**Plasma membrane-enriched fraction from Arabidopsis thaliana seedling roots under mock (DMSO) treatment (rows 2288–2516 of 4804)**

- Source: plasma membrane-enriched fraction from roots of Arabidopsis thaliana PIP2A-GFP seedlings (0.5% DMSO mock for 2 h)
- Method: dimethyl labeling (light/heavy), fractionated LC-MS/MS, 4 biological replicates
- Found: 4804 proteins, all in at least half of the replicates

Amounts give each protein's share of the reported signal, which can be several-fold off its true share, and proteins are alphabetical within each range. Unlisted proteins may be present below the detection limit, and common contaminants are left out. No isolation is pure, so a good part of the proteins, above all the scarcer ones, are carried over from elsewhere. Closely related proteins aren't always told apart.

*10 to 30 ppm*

| gene or accession | protein name | known location |
| --- | --- | --- |
| 3BETAHSD/D1 | 3beta-hydroxysteroid-dehydrogenase/decarboxylase isoform 1 | endoplasmic reticulum |
| ABCB22 | ABC transporter B family member 22 | membrane |
| ABCE2 | ABC transporter E family member 2 | membrane |
| ABCG33 | ABC transporter G family member 33 | membrane |
| ACBP1 | Acyl-CoA-binding domain-containing protein 1 | cell membrane and secreted |
| AHA6 | ATPase 6, plasma membrane-type | membrane |
| AIP1-2 | Actin-interacting protein 1-2 |  |
| ALATS | Alanine--tRNA ligase | mitochondrion and cytoplasm |
| ALY1 | THO complex subunit 4A | nucleus and nucleoplasm |
| ARD3/ARD2 | Acireductone dioxygenase 3 | cytoplasm and nucleus |
| At1g01540 | Probable serine/threonine-protein kinase At1g01540 | membrane |
| At1g02870 | FUNCTIONS IN: molecular_function unknown |  |
| At1g11330 | G-type lectin S-receptor-like serine/threonine-protein kinase At1g11330 | cell membrane |
| At1g11450 | WAT1-related protein At1g11450 | membrane |
| At1g13690 | (thale cress) hypothetical protein |  |
| At1g13730 | Nuclear transport factor 2 (NTF2) family protein with RNA binding (RRM-RBD-RNP motifs) domain |  |
| At1g14390 | Probable LRR receptor-like serine/threonine-protein kinase At1g14390 | membrane |
| AT1G14710 | hydroxyproline-rich glycoprotein family protein |  |
| At1g16000 | unknown protein |  |
| At1g20760 | Calcium-binding EF hand family protein |  |
| At1g25375 | Metallo-hydrolase/oxidoreductase superfamily protein |  |
| At1g29350 | Kinase-related protein of unknown function (DUF1296) |  |
| At1g30880 | unknown protein |  |
| At1g51790 | Leucine-rich repeat protein kinase family protein |  |
| AT1G51805.2 | Leucine-rich repeat protein kinase family protein |  |
| AT1G52370 | Ribosomal protein L22p/L17e family protein |  |
| At1g53440 | Probable LRR receptor-like serine/threonine-protein kinase At1g53440 | cell membrane |
| AT1G54770 | Fcf2 pre-rRNA processing protein |  |
| AT1G64950 | cytochrome P450, family 89, subfamily A, polypeptide 5 |  |
| At2g20060 | Ribosomal protein L4/L1 family |  |
| At2g21440 | RNA-binding (RRM/RBD/RNP motifs) family protein |  |
| At2g33410 | RNA-binding (RRM/RBD/RNP motifs) family protein |  |
| AT2G39210.1 | Major facilitator superfamily protein |  |
| At2g39420 | alpha/beta-Hydrolases superfamily protein |  |
| At2g41380 | S-adenosyl-L-methionine-dependent methyltransferases superfamily protein |  |
| AT2G41945 | unknown protein |  |
| At2g41970 | Probable protein kinase At2g41970 |  |
| AT2G45010 | PLAC8 family protein |  |
| At2g46140 | Desiccation-related protein At2g46140 |  |
| At2g46150 | Late embryogenesis abundant (LEA) hydroxyproline-rich glycoprotein family |  |
| At2g47250 | Probable pre-mRNA-splicing factor ATP-dependent RNA helicase DEAH3 |  |
| At3g05150 | Sugar transporter ERD6-like 8 | membrane |
| AT3G07300 | NagB/RpiA/CoA transferase-like superfamily protein |  |
| At3g07660 | Kinase-related protein of unknown function (DUF1296) |  |
| AT3G07720.1 | Galactose oxidase/kelch repeat superfamily protein |  |
| At3g12390 | Nascent polypeptide-associated complex subunit alpha-like protein 1 |  |
| AT3G13060 | evolutionarily conserved C-terminal region 5 |  |
| AT3G18430 | Calcium-binding EF-hand family protein |  |
| At3g23450 | unknown protein |  |
| AT3G24180 | Beta-glucosidase, GBA2 type family protein |  |
| At3g47670 | Plant invertase/pectin methylesterase inhibitor superfamily protein |  |
| At3g48380 | Probable Ufm1-specific protease |  |
| AT3G51100 | unknown protein |  |
| AT3G51610.1 | unknown protein |  |
| AT3G52500.1 | Eukaryotic aspartyl protease family protein |  |
| At3g53180 | glutamate-ammonia ligases |  |
| At3g55600 | Membrane fusion protein Use1 |  |
| At3g58690 | Protein kinase superfamily protein |  |
| At3g61180 | RING/U-box superfamily protein |  |
| AT3G61480 | Quinoprotein amine dehydrogenase, beta chain-like |  |
| At4g04200 | Microsomal signal peptidase 25 kDa subunit (SPC25) |  |
| AT4G12600 | Ribosomal protein L7Ae/L30e/S12e/Gadd45 family protein |  |
| AT4G26965 | NADH:ubiquinone oxidoreductase, 17.2kDa subunit |  |
| At4g27120 | DDRGK domain-containing protein 1 | endoplasmic reticulum |
| At4g31470 | CAP (Cysteine-rich secretory proteins, Antigen 5, and Pathogenesis-related 1 protein) superfamily protein |  |
| At4g31810 | Small ribosomal subunit protein mS47 | mitochondrion |
| AT4G35110 | Arabidopsis phospholipase-like protein (PEARLI 4) family |  |
| At4g36680 | Small ribosomal subunit protein mL103 (rPPR7) | mitochondrion |
| At4g38760 | Protein of unknown function (DUF3414) |  |
| AT5G08160 | serine/threonine protein kinase 3 |  |
| At5g11680 | FUNCTIONS IN: molecular_function unknown |  |
| At5g13850 | Nascent polypeptide-associated complex subunit alpha-like protein 3 |  |
| At5g14720 | Protein kinase superfamily protein |  |
| At5g16890 | Exostosin family protein |  |
| AT5G18230 | transcription regulator NOT2/NOT3/NOT5 family protein |  |
| AT5G23200.1 | unknown protein |  |
| At5g25930 | Protein kinase family protein with leucine-rich repeat domain |  |
| AT5G35730.1 | EXS (ERD1/XPR1/SYG1) family protein |  |
| At5g43830 | Aluminium induced protein with YGL and LRDR motifs |  |
| At5g52540 | Protein of unknown function (DUF819) |  |
| At5g58920 | unknown protein |  |
| AT5G60160.1 | Zn-dependent exopeptidases superfamily protein |  |
| AT5G62720.1 | Integral membrane HPP family protein |  |
| At5g65687 | Probable sphingolipid transporter spinster homolog 1 | late endosome membrane and lysosome |
| AT5G66200.1 | armadillo repeat only 2 |  |
| At5g66950 | Pyridoxal phosphate (PLP)-dependent transferases superfamily protein |  |
| At5g67200 | Probable inactive receptor kinase At5g67200 | membrane |
| AXS2 | UDP-D-apiose/UDP-D-xylose synthase 2 | cytoplasm |
| B3GALT4 | Probable beta-1,3-galactosyltransferase 4 | Golgi |
| BASS2 | Sodium/pyruvate cotransporter BASS2, chloroplastic | membrane and plastid |
| BAT1 | Amino-acid permease BAT1 | mitochondrion |
| BGAL4 | Beta-galactosidase 4 | secreted and extracellular space |
| BIG3 | Brefeldin A-inhibited guanine nucleotide-exchange protein 3 | cytoplasm and cytosol |
| BRI1 | Protein BRASSINOSTEROID INSENSITIVE 1 | cell membrane and endosome membrane |
| BTF3 | Basic transcription factor 3 |  |
| CALS6 | Putative callose synthase 6 | cell membrane |
| CAP1 | Cyclase-associated protein 1 |  |
| CAT8 | Cationic amino acid transporter 8, vacuolar | cell membrane |
| CCaP2 | Cytosolic calcium-binding protein 2 | cytoplasm and cytosol |
| CCC1 | Cation-chloride cotransporter 1 | membrane |
| CCD1 | Carotenoid 9,10(9',10')-cleavage dioxygenase 1 | cytoplasm |
| CCOAOMT1 | Caffeoyl-CoA O-methyltransferase 1 |  |
| CCT1 | T-complex protein 1 subunit alpha | cytoplasm |
| CCT5 | T-complex protein 1 subunit epsilon | cytoplasm |
| CEQORH | Chloroplast envelope quinone oxidoreductase homolog | plastid and chloroplast |
| CFIS2 | Pre-mRNA cleavage factor Im 25 kDa subunit 2 | nucleus |
| CNGC12 | Probable cyclic nucleotide-gated ion channel 12 | cell membrane |
| CPI1 | Cycloeucalenol cycloisomerase | membrane |
| CPN60B1 | Chaperonin 60 subunit beta 1, chloroplastic | plastid and chloroplast |
| CSLD2 | Cellulose synthase-like protein D2 | Golgi |
| CST | Probable serine/threonine-protein kinase CST | cell membrane and nucleus |
| CUL1 | Cullin-1 | nucleus and cytoplasm |
| CYP18-2 | Peptidyl-prolyl cis-trans isomerase CYP18-2 | cytoplasm |
| CYP72A15 | Cytochrome P450 72A15 | membrane |
| DIR1 | Dirigent protein 1 | secreted and extracellular space |
| DTX47 | Protein DETOXIFICATION 47, chloroplastic | plastid and chloroplast |
| ELM1 | Mitochondrial fission protein ELM1 | mitochondrion |
| ERF1-2 | Eukaryotic peptide chain release factor subunit 1-2 | cytoplasm |
| EXL3 | Protein EXORDIUM-like 3 | secreted and extracellular space |
| EXO70A1 | Exocyst complex component EXO70A1 | cytoplasm and cytosol |
| EXPA9 | Expansin-A9 | secreted and cell wall |
| FAF3 | Protein FANTASTIC FOUR 3 |  |
| FAR1 | Fatty acyl-CoA reductase 1 |  |
| FER1 | Ferritin-1, chloroplastic | plastid and chloroplast |
| GAL1 | Galactokinase |  |
| GFA2 | Chaperone protein dnaJ GFA2, mitochondrial | mitochondrion |
| GGAT2 | Glutamate--glyoxylate aminotransferase 2 | peroxisome |
| GLCNAC1PUT1 | UDP-N-acetylglucosamine diphosphorylase 1 |  |
| GLN2 | Glutamine synthetase, chloroplastic/mitochondrial | plastid and chloroplast |
| GLP4 | Germin-like protein subfamily 2 member 1 | secreted and extracellular space |
| GOS11 | Golgi SNAP receptor complex member 1-1 | Golgi |
| GRXC1 | Glutaredoxin-C1 | cytoplasm |
| GSDA | Guanosine deaminase | cytoplasm and nucleus |
| GSTZ1 | Glutathione S-transferase Z1 | cytoplasm and cytosol |
| HINT1 | Adenylylsulfatase HINT1 | peroxisome and plastid |
| HOL1 | Thiocyanate methyltransferase 1 |  |
| HSP90-5 | Heat shock protein 90-5, chloroplastic | plastid and chloroplast |
| IQD14 | Protein IQ-DOMAIN 14 | cell membrane and cytoplasm |
| KTI1 | Kunitz trypsin inhibitor 1 |  |
| LAC3 | Laccase-3 | secreted and extracellular space |
| LAP1 | Leucine aminopeptidase 1 | cytoplasm |
| LECRK41 | L-type lectin-domain containing receptor kinase IV.1 | membrane |
| LPCAT1 | Lysophospholipid acyltransferase 1 | endoplasmic reticulum |
| LYM3 | LysM domain-containing GPI-anchored protein 3 | cell membrane |
| MGP4 | UDP-D-xylose:L-fucose alpha-1,3-D-xylosyltransferase MGP4 | Golgi |
| MLP28 | MLP-like protein 28 |  |
| MMT1 | Methionine S-methyltransferase | cytoplasm |
| MPK8 | Mitogen-activated protein kinase 8 |  |
| MRS2-10 | Magnesium transporter MRS2-10 | cell membrane |
| MSD1 | Superoxide dismutase [Mn] 1, mitochondrial | mitochondrion |
| MUB3 | Membrane-anchored ubiquitin-fold protein 3 | cell membrane |
| NDT2 | Nicotinamide adenine dinucleotide transporter 2, mitochondrial | mitochondrion |
| NHL10 | NDR1/HIN1-like protein 10 | cell membrane |
| NIP1-2 | Aquaporin NIP1-2 | membrane |
| NIR1 | Ferredoxin--nitrite reductase, chloroplastic | plastid and chloroplast |
| NPF5.13 | Protein NRT1/ PTR FAMILY 5.13 | membrane |
| NRPB5A | DNA-directed RNA polymerases II and IV subunit 5A | nucleus |
| NSH3 | Nucleoside hydrolase 3 | secreted and extracellular space |
| NUA | Nuclear-pore anchor | nucleus and nuclear pore complex |
| NUP58 | Nuclear pore complex protein NUP58 | nucleus and nuclear pore complex |
| OEP24A | Outer envelope pore protein 24A, chloroplastic | plastid and etioplast membrane |
| PAD1/PAD2 | Proteasome subunit alpha type-7-A | cytoplasm and nucleus |
| PAE12 | Pectin acetylesterase 12 | secreted and cell wall |
| PAG1 | Proteasome subunit alpha type-3 | cytoplasm and nucleus |
| PAT06 | Probable protein S-acyltransferase 6 | cell membrane |
| PBF1 | Proteasome subunit beta type-1 | cytoplasm and nucleus |
| PBG1 | Proteasome subunit beta type-4 | cytoplasm and nucleus |
| PBL1 | Probable serine/threonine-protein kinase PBL1 | cell membrane |
| PBL36 | Serine/threonine-protein kinase PBL36 | cell membrane |
| PBS1 | Serine/threonine-protein kinase PBS1 | cell membrane |
| PCN | WD repeat-containing protein PCN | nucleus |
| PDC3 | Pyruvate decarboxylase 3 |  |
| PER12 | Peroxidase 12 | secreted and vacuole |
| PEX5 | Peroxisome biogenesis protein 5 | cytoplasm and cytosol |
| PIN4 | Auxin efflux carrier component 4 | cell membrane |
| PIRL9 | Plant intracellular Ras-group-related LRR protein 9 |  |
| PIX13 | Probable serine/threonine-protein kinase PIX13 | cell membrane and nucleus |
| PLT6 | Probable polyol transporter 6 | membrane |
| PME24 | Putative pectinesterase/pectinesterase inhibitor 24 | membrane |
| POT6 | Potassium transporter 6 | cell membrane |
| PRXIIB | Peroxiredoxin-2B | cytoplasm |
| PTP1 | Protein-tyrosine-phosphatase PTP1 | cytoplasm and cytosol |
| PUX10 | Plant UBX domain-containing protein 10 |  |
| PXG5 | Probable peroxygenase 5 | lipid droplet and microsome membrane |
| PYRE-F | Uridine 5'-monophosphate synthase |  |
| RABA1G/RABA1H | Ras-related protein RABA1g | cell membrane |
| RABA2B | Ras-related protein RABA2b | endosome membrane and Golgi |
| RABA5C | Ras-related protein RABA5c | Golgi and cell membrane |
| RACK1C | Small ribosomal subunit protein RACK1x |  |
| RBL2 | RHOMBOID-like protein 2 | Golgi |
| RBOHG | Putative respiratory burst oxidase homolog protein G | membrane |
| RH57 | DEAD-box ATP-dependent RNA helicase 57 |  |
| RH9 | DEAD-box ATP-dependent RNA helicase 9, mitochondrial | mitochondrion |
| RPL10AC | Large ribosomal subunit protein uL1x |  |
| RPL12C/RPL12A | Large ribosomal subunit protein bL12cx | plastid and chloroplast |
| RPL18AD/RPL18A1 | Large ribosomal subunit protein eL20w |  |
| rpl22 | Large ribosomal subunit protein uL22c | plastid and chloroplast |
| RPL4 | Large ribosomal subunit protein uL4c | plastid and chloroplast |
| RPL7AB | Large ribosomal subunit protein eL8y |  |
| RPP1B | Large ribosomal subunit protein P1z |  |
| SAC5 | Phosphoinositide phosphatase SAC5 | vacuole |
| SAR1A | Small COPII coat GTPase SAR1A | endoplasmic reticulum and Golgi |
| SBTI1.1 | Subtilisin-like protease SBT1.1 | secreted and extracellular space |
| SCPL24 | Serine carboxypeptidase 24 | secreted and extracellular space |
| SCPL34 | Serine carboxypeptidase-like 34 | secreted |
| SDN3 | Small RNA degrading nuclease 3 | nucleus |
| SMT3 | 24-methylenesterol C-methyltransferase 3 | membrane |
| SULTR3;5 | Probable sulfate transporter 3.5 | membrane |
| TDT | Tonoplast dicarboxylate transporter | vacuole |
| TET2 | Tetraspanin-2 | membrane |
| TGD4 | Protein TRIGALACTOSYLDIACYLGLYCEROL 4, chloroplastic | plastid and chloroplast |
| THFS | Formate--tetrahydrofolate ligase |  |
| TIC100 | Protein TIC 100 | plastid and chloroplast |
| TIC56 | Protein TIC 56, chloroplastic | plastid and chloroplast |
| TOC33 | Translocase of chloroplast 33, chloroplastic | plastid and chloroplast |
| TWN2 | Valine--tRNA ligase, mitochondrial 1 | mitochondrion and cytoplasm |
| UBC10/UBC8/UBC9 | Ubiquitin-conjugating enzyme E2 10 |  |
| UGT72E1 | UDP-glycosyltransferase 72E1 | nucleus |
| UGT73B1 | UDP-glycosyltransferase 73B1 |  |
| UGT73B3 | UDP-glycosyltransferase 73B3 |  |
| UREG | Urease accessory protein G |  |
| URGT1 | UDP-rhamnose/UDP-galactose transporter 1 | Golgi |
| VCL1 | Protein VACUOLELESS1 | vacuole and prevacuolar compartment membrane |
| VEP1 | 3-oxo-Delta(4,5)-steroid 5-beta-reductase |  |
| VLN3 | Villin-3 | cytoplasm and cytoskeleton |
| VPS24-1 | Vacuolar protein sorting-associated protein 24 homolog 1 | endosome |
| VSR4 | Vacuolar-sorting receptor 4 | membrane and Golgi |
| WLIM1 | LIM domain-containing protein WLIM1 | cytoplasm and cytoskeleton |
| YSL7 | Probable metal-nicotianamine transporter YSL7 | membrane |